# IKAROS family zinc finger 1 (IKZF1), Sus scrofa [A0A286ZJN5]

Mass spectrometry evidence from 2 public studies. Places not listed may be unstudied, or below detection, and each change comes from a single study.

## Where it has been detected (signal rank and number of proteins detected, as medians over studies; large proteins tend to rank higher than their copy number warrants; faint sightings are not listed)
  ileum: no. 2000 of 3300 (1 study)
  duodenum: no. 2100 of 3500 (1 study)
  jejunum: no. 2100 of 3500 (1 study)
  lung: no. 3300 of 6100 (1 study)